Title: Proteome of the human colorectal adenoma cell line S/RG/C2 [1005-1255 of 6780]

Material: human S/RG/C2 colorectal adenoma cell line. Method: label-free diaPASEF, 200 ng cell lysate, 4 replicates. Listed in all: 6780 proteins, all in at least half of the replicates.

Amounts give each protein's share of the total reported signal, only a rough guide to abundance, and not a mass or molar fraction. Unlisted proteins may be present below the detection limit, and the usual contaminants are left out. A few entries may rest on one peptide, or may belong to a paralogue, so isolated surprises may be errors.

1005. MYO1B – Unconventional myosin-Ib [0.02%]
1006. RNPEP – Aminopeptidase B [0.02%]
1007. LNPEP – Leucyl-cystinyl aminopeptidase [0.02%]
1008. ZFYVE19 – Abscission/NoCut checkpoint regulator [0.02%]
1009. FBL – rRNA 2'-O-methyltransferase fibrillarin [0.02%]
1010. LANCL1 – Glutathione S-transferase LANCL1 [0.02%]
1011. CMBL – Carboxymethylenebutenolidase homolog [0.02%]
1012. CTNNB1 – Catenin beta-1 [0.019%]
1013. ATP5F1C – ATP synthase F(1) complex subunit gamma, mitochondrial [0.019%]
1014. LBR – Delta(14)-sterol reductase LBR [0.019%]
1015. VDAC3 – Non-selective voltage-gated ion channel VDAC3 [0.019%]
1016. ISCA2 – Iron-sulfur cluster assembly 2 homolog, mitochondrial [0.019%]
1017. PLP2 – Proteolipid protein 2 [0.019%]
1018. PTBP1 – Polypyrimidine tract-binding protein 1 [0.019%]
1019. NDRG2 – Protein NDRG2 [0.019%]
1020. RABEP2 – Rab GTPase-binding effector protein 2 [0.019%]
1021. ELAVL1 – ELAV-like protein 1 [0.019%]
1022. PEX19 – Peroxisomal biogenesis factor 19 [0.019%]
1023. SND1 – Staphylococcal nuclease domain-containing protein 1 [0.019%]
1024. OCIAD2 – OCIA domain-containing protein 2 [0.019%]
1025. RBMXL1 – RNA binding motif protein, X-linked-like-1 [0.019%]
1026. XRCC6 – X-ray repair cross-complementing protein 6 [0.019%]
1027. PAXX – Protein PAXX [0.019%]
1028. TES – Testin [0.019%]
1029. ARSL – Arylsulfatase L [0.019%]
1030. DARS1 – Aspartate--tRNA ligase, cytoplasmic [0.019%]
1031. SF3B4 – Splicing factor 3B subunit 4 [0.019%]
1032. TJP2 – Tight junction protein 2 [0.019%]
1033. SORD – Sorbitol dehydrogenase [0.019%]
1034. DTYMK – Thymidylate kinase [0.019%]
1035. GRSF1 – G-rich sequence factor 1 [0.019%]
1036. GLOD4 – Glyoxalase domain-containing protein 4 [0.019%]
1037. LSM3 – U6 snRNA-associated Sm-like protein LSm3 [0.019%]
1038. COQ8A – Atypical kinase COQ8A, mitochondrial [0.019%]
1039. MRPS28 – Small ribosomal subunit protein bS1m [0.019%]
1040. CASK – Peripheral plasma membrane protein CASK [0.019%]
1041. TRAPPC3 – Trafficking protein particle complex subunit 3 [0.019%]
1042. DFFA – DNA fragmentation factor subunit alpha [0.019%]
1043. DPP3 – Dipeptidyl peptidase 3 [0.019%]
1044. AKAP8 – A-kinase anchor protein 8 [0.019%]
1045. PPT1 – Palmitoyl-protein thioesterase 1 [0.019%]
1046. HNRNPH1 – Heterogeneous nuclear ribonucleoprotein H1 [0.019%]
1047. CNN3 – Calponin-3 [0.019%]
1048. HIBCH – 3-hydroxyisobutyryl-CoA hydrolase, mitochondrial [0.019%]
1049. EML6 – Echinoderm microtubule-associated protein-like 6 [0.019%]
1050. EML5 – Echinoderm microtubule-associated protein-like 5 [0.019%]
1051. PTGFRN – Prostaglandin F2 receptor negative regulator [0.018%]
1052. PGAM5 – Serine/threonine-protein phosphatase PGAM5, mitochondrial [0.018%]
1053. OXCT1 – Succinyl-CoA:3-ketoacid coenzyme A transferase 1, mitochondrial [0.018%]
1054. SNRNP70 – U1 small nuclear ribonucleoprotein 70 kDa [0.018%]
1055. DDX3X – ATP-dependent RNA helicase DDX3X [0.018%]
1056. MED10 – Mediator of RNA polymerase II transcription subunit 10 [0.018%]
1057. ESD – S-formylglutathione hydrolase [0.018%]
1058. RUVBL1 – RuvB-like 1 [0.018%]
1059. NARS1 – Asparagine--tRNA ligase, cytoplasmic [0.018%]
1060. SNX3 – Sorting nexin-3 [0.018%]
1061. GALM – Galactose mutarotase [0.018%]
1062. STT3A – Dolichyl-diphosphooligosaccharide--protein glycosyltransferase subunit STT3A [0.018%]
1063. RALB – Ras-related protein Ral-B [0.018%]
1064. BSDC1 – BSD domain-containing protein 1 [0.018%]
1065. GDI2 – Rab GDP dissociation inhibitor beta [0.018%]
1066. APP – Amyloid-beta precursor protein [0.018%]
1067. EIF1B – Eukaryotic translation initiation factor 1b [0.018%]
1068. GAR1 – H/ACA ribonucleoprotein complex subunit 1 [0.018%]
1069. CDC42EP5 – Cdc42 effector protein 5 [0.018%]
1070. LAMC2 – Laminin subunit gamma-2 [0.018%]
1071. ABHD11 – sn-1-specific diacylglycerol lipase ABHD11 [0.018%]
1072. GNA13 – Guanine nucleotide-binding protein subunit alpha-13 [0.018%]
1073. SRRM1 – Serine/arginine repetitive matrix protein 1 [0.018%]
1074. KPNB1 – Importin subunit beta-1 [0.018%]
1075. MTDH – Protein LYRIC [0.018%]
1076. RPE – Ribulose-phosphate 3-epimerase [0.018%]
1077. SDHAF4 – Succinate dehydrogenase assembly factor 4, mitochondrial [0.018%]
1078. YWHAH – 14-3-3 protein eta [0.018%]
1079. YAP1 – Transcriptional coactivator YAP1 [0.018%]
1080. UBAP2L – Ubiquitin-associated protein 2-like [0.018%]
1081. ME1 – NADP-dependent malic enzyme [0.018%]
1082. PNKD – Probable thioesterase PNKD [0.018%]
1083. CCT4 – T-complex protein 1 subunit delta [0.018%]
1084. MGST1 – Microsomal glutathione S-transferase 1 [0.018%]
1085. VTA1 – Vacuolar protein sorting-associated protein VTA1 homolog [0.018%]
1086. SRSF10 – Serine/arginine-rich splicing factor 10 [0.018%]
1087. DNAJB11 – DnaJ homolog subfamily B member 11 [0.018%]
1088. P4HA1 – Prolyl 4-hydroxylase subunit alpha-1 [0.018%]
1089. TOR1AIP2 – Torsin-1A-interacting protein 2 [0.017%]
1090. NAPG – Gamma-soluble NSF attachment protein [0.017%]
1091. SUGT1 – Protein SGT1 homolog [0.017%]
1092. ZNF324/ZNF324B – Zinc finger protein 324A [0.017%]
1093. PPP4R2 – Serine/threonine-protein phosphatase 4 regulatory subunit 2 [0.017%]
1094. TIMM44 – Mitochondrial import inner membrane translocase subunit TIM44 [0.017%]
1095. ENPP4 – Bis(5'-adenosyl)-triphosphatase ENPP4 [0.017%]
1096. EPN1 – Epsin-1 [0.017%]
1097. PPIH – Peptidyl-prolyl cis-trans isomerase H [0.017%]
1098. HIBADH – 3-hydroxyisobutyrate dehydrogenase, mitochondrial [0.017%]
1099. B2M – Beta-2-microglobulin [0.017%]
1100. NAMPT – Nicotinamide phosphoribosyltransferase [0.017%]
1101. POFUT1 – GDP-fucose protein O-fucosyltransferase 1 [0.017%]
1102. DNAJC3 – DnaJ homolog subfamily C member 3 [0.017%]
1103. CPNE1 – Copine-1 [0.017%]
1104. ACAA1 – 3-ketoacyl-CoA thiolase, peroxisomal [0.017%]
1105. MISP3 – MISP family member 3 [0.017%]
1106. RBM39 – RNA-binding protein 39 [0.017%]
1107. DPM3 – Dolichol-phosphate mannosyltransferase subunit 3 [0.017%]
1108. LY75 – Lymphocyte antigen 75 [0.017%]
1109. GBA1 – Lysosomal acid glucosylceramidase [0.017%]
1110. MESD – LRP chaperone MESD [0.017%]
1111. COLGALT1 – Procollagen galactosyltransferase 1 [0.017%]
1112. DSP – Desmoplakin [0.017%]
1113. UGDH – UDP-glucose 6-dehydrogenase [0.017%]
1114. PSME3IP1 – PSME3-interacting protein [0.017%]
1115. PEA15 – Astrocytic phosphoprotein PEA-15 [0.017%]
1116. ACBD5 – Acyl-CoA-binding domain-containing protein 5 [0.017%]
1117. MBNL1 – Muscleblind-like protein 1 [0.017%]
1118. BRI3BP – BRI3-binding protein [0.017%]
1119. URM1 – Ubiquitin-related modifier 1 [0.017%]
1120. PGD – 6-phosphogluconate dehydrogenase, decarboxylating [0.017%]
1121. TMX1 – Thioredoxin-related transmembrane protein 1 [0.017%]
1122. RPL10 – Large ribosomal subunit protein uL16 [0.017%]
1123. SEC16A – Protein transport protein Sec16A [0.017%]
1124. PRKDC – DNA-dependent protein kinase catalytic subunit [0.017%]
1125. SEPTIN9 – Septin-9 [0.017%]
1126. SSR4 – Translocon-associated protein subunit delta [0.017%]
1127. GNG10 – Guanine nucleotide-binding protein G(I)/G(S)/G(O) subunit gamma-10 [0.017%]
1128. TOMM70 – Mitochondrial import receptor subunit TOM70 [0.017%]
1129. B4GALNT3 – Beta-1,4-N-acetylgalactosaminyltransferase 3 [0.017%]
1130. ZFAND6 – AN1-type zinc finger protein 6 [0.017%]
1131. PAFAH1B1 – Platelet-activating factor acetylhydrolase IB subunit beta [0.017%]
1132. LMNB2 – Lamin-B2 [0.017%]
1133. CLINT1 – Clathrin interactor 1 [0.017%]
1134. UGP2 – UTP--glucose-1-phosphate uridylyltransferase [0.017%]
1135. COX6C – Cytochrome c oxidase subunit 6C [0.017%]
1136. ALYREF – THO complex subunit 4 [0.017%]
1137. WDR12 – Ribosome biogenesis protein WDR12 [0.017%]
1138. CLNS1A – Methylosome subunit pICln [0.017%]
1139. PDXDC1 – Pyridoxal-dependent decarboxylase domain-containing protein 1 [0.017%]
1140. MGAT3 – Beta-1,4-mannosyl-glycoprotein 4-beta-N-acetylglucosaminyltransferase [0.017%]
1141. MYOF – Myoferlin [0.016%]
1142. STX4 – Syntaxin-4 [0.016%]
1143. RBM10 – RNA-binding protein 10 [0.016%]
1144. TCEA1 – Transcription elongation factor A protein 1 [0.016%]
1145. HSD17B12 – Very-long-chain 3-oxoacyl-CoA reductase [0.016%]
1146. HSPA4 – Heat shock 70 kDa protein 4 [0.016%]
1147. DHRS7 – Dehydrogenase/reductase SDR family member 7 [0.016%]
1148. MAN2A1 – Alpha-mannosidase 2 [0.016%]
1149. LLGL2 – LLGL scribble cell polarity complex component 2 [0.016%]
1150. SCARB1 – Scavenger receptor class B member 1 [0.016%]
1151. PAK2 – Serine/threonine-protein kinase PAK 2 [0.016%]
1152. SMARCC1 – SWI/SNF complex subunit SMARCC1 [0.016%]
1153. SPINK1 – Serine protease inhibitor Kazal-type 1 [0.016%]
1154. DNM2 – Dynamin-2 [0.016%]
1155. TERF2IP – Telomeric repeat-binding factor 2-interacting protein 1 [0.016%]
1156. ITGA1 – Integrin alpha-1 [0.016%]
1157. COMMD8 – COMM domain-containing protein 8 [0.016%]
1158. RAB18 – Ras-related protein Rab-18 [0.016%]
1159. CACYBP – Calcyclin-binding protein [0.016%]
1160. FEN1 – Flap endonuclease 1 [0.016%]
1161. STK24 – Serine/threonine-protein kinase 24 [0.016%]
1162. PSME3 – Proteasome activator complex subunit 3 [0.016%]
1163. DHCR7 – 7-dehydrocholesterol reductase [0.016%]
1164. NDUFC2 – NADH dehydrogenase [ubiquinone] 1 subunit C2 [0.016%]
1165. TOMM40 – Mitochondrial import receptor subunit TOM40 homolog [0.016%]
1166. APEH – Acylamino-acid-releasing enzyme [0.016%]
1167. RBM4B – RNA-binding protein 4B [0.016%]
1168. NCOA5 – Nuclear receptor coactivator 5 [0.016%]
1169. CPSF6 – Cleavage and polyadenylation specificity factor subunit 6 [0.016%]
1170. HSPH1 – Heat shock protein 105 kDa [0.016%]
1171. LMO7 – LIM domain only protein 7 [0.016%]
1172. SSB – Lupus La protein [0.016%]
1173. NFYC – Nuclear transcription factor Y subunit gamma [0.016%]
1174. COX7A2L – Cytochrome c oxidase subunit 7A2-like, mitochondrial [0.016%]
1175. CCT2 – T-complex protein 1 subunit beta [0.016%]
1176. GNB2 – Guanine nucleotide-binding protein G(I)/G(S)/G(T) subunit beta-2 [0.016%]
1177. ATP5MJ – ATP synthase F(0) complex subunit j, mitochondrial [0.016%]
1178. HMG20A – High mobility group protein 20A [0.016%]
1179. EIF4A1 – Eukaryotic initiation factor 4A-I [0.016%]
1180. SLC25A20 – Mitochondrial carnitine/acylcarnitine carrier protein [0.016%]
1181. NECTIN2 – Nectin-2 [0.016%]
1182. CHCHD6 – MICOS complex subunit MIC25 [0.016%]
1183. GLB1 – Beta-galactosidase [0.016%]
1184. TMED9 – Transmembrane emp24 domain-containing protein 9 [0.016%]
1185. ADD1 – Alpha-adducin [0.016%]
1186. MRPS31 – Small ribosomal subunit protein mS31 [0.016%]
1187. RPL21 – Large ribosomal subunit protein eL21 [0.016%]
1188. EFCAB14 – EF-hand calcium-binding domain-containing protein 14 [0.016%]
1189. OXSR1 – Serine/threonine-protein kinase OSR1 [0.016%]
1190. GNAS – Guanine nucleotide-binding protein G(s) subunit alpha isoforms XLas [0.016%]
1191. HNRNPA0 – Heterogeneous nuclear ribonucleoprotein A0 [0.016%]
1192. HMGA1 – High mobility group protein HMG-I/HMG-Y [0.016%]
1193. HSD17B4 – Peroxisomal multifunctional enzyme type 2 [0.016%]
1194. ISY1 – Pre-mRNA-splicing factor ISY1 homolog [0.016%]
1195. RPS6KA3 – Ribosomal protein S6 kinase alpha-3 [0.016%]
1196. CDHR5 – Cadherin-related family member 5 [0.016%]
1197. PPP1R7 – Protein phosphatase 1 regulatory subunit 7 [0.016%]
1198. DAG1 – Dystroglycan 1 [0.016%]
1199. FAM177A1 – Protein FAM177A1 [0.016%]
1200. RAP1A – Ras-related protein Rap-1A [0.016%]
1201. GALC – Galactocerebrosidase [0.016%]
1202. ZCCHC8 – Zinc finger CCHC domain-containing protein 8 [0.016%]
1203. HNRNPUL2 – Heterogeneous nuclear ribonucleoprotein U-like protein 2 [0.016%]
1204. GAA – Lysosomal alpha-glucosidase [0.016%]
1205. NPTN – Neuroplastin [0.016%]
1206. SAMM50 – Sorting and assembly machinery component 50 homolog [0.016%]
1207. CCT5 – T-complex protein 1 subunit epsilon [0.015%]
1208. ERAP1 – Endoplasmic reticulum aminopeptidase 1 [0.015%]
1209. ALDH1A1 – Aldehyde dehydrogenase 1A1 [0.015%]
1210. MIA2 – Melanoma inhibitory activity protein 2 [0.015%]
1211. FLYWCH2 – FLYWCH family member 2 [0.015%]
1212. DDRGK1 – DDRGK domain-containing protein 1 [0.015%]
1213. PLXNB2 – Plexin-B2 [0.015%]
1214. COA7 – Cytochrome c oxidase assembly factor 7 [0.015%]
1215. CIAPIN1 – Anamorsin [0.015%]
1216. SRXN1 – Sulfiredoxin-1 [0.015%]
1217. UBE2C – Ubiquitin-conjugating enzyme E2 C [0.015%]
1218. GM2A – Ganglioside GM2 activator [0.015%]
1219. AK1 – Adenylate kinase isoenzyme 1 [0.015%]
1220. DLGAP4 – Disks large-associated protein 4 [0.015%]
1221. ACSL3 – Fatty acid CoA ligase Acsl3 [0.015%]
1222. ABCB1 – ATP-dependent translocase ABCB1 [0.015%]
1223. CA2 – Carbonic anhydrase 2 [0.015%]
1224. LSM5 – U6 snRNA-associated Sm-like protein LSm5 [0.015%]
1225. BACC1 – BPTF-associated chromatin complex component 1 [0.015%]
1226. NOMO1 – BOS complex subunit NOMO1 [0.015%]
1227. AZGP1 – Zinc-alpha-2-glycoprotein [0.015%]
1228. RPL22 – Large ribosomal subunit protein eL22 [0.015%]
1229. DEK – Protein DEK [0.015%]
1230. BRK1 – Protein BRICK1 [0.015%]
1231. PFDN4 – Prefoldin subunit 4 [0.015%]
1232. PSMD8 – 26S proteasome non-ATPase regulatory subunit 8 [0.015%]
1233. CD320 – CD320 antigen [0.015%]
1234. AARS1 – Alanine--tRNA ligase, cytoplasmic [0.015%]
1235. BCL10 – B-cell lymphoma/leukemia 10 [0.015%]
1236. LYRM7 – Complex III assembly factor LYRM7 [0.015%]
1237. NUDCD2 – NudC domain-containing protein 2 [0.015%]
1238. WTAP – Pre-mRNA-splicing regulator WTAP [0.015%]
1239. TMEM258 – Dolichyl-diphosphooligosaccharide--protein glycosyltransferase subunit TMEM258 [0.015%]
1240. VASP – Vasodilator-stimulated phosphoprotein [0.015%]
1241. SCAMP3 – Secretory carrier-associated membrane protein 3 [0.015%]
1242. SEC62 – Translocation protein SEC62 [0.015%]
1243. SFT2D3 – Vesicle transport protein SFT2C [0.015%]
1244. CYB5R1 – NADH-cytochrome b5 reductase 1 [0.015%]
1245. LYN – Tyrosine-protein kinase Lyn [0.015%]
1246. ARFIP2 – Arfaptin-2 [0.015%]
1247. HEBP1 – Heme-binding protein 1 [0.015%]
1248. BCL2L13 – Bcl-2-like protein 13 [0.015%]
1249. PPP3R1 – Calcineurin subunit B type 1 [0.015%]
1250. PSMB2 – Proteasome subunit beta type-2 [0.015%]
1251. WBP11 – WW domain-binding protein 11 [0.015%]
1252. IWS1 – Protein IWS1 homolog [0.015%]
1253. HNRNPR – Heterogeneous nuclear ribonucleoprotein R [0.015%]
1254. LSM8 – U6 snRNA-associated Sm-like protein LSm8 [0.015%]
1255. SNRPE – Small nuclear ribonucleoprotein E [0.015%]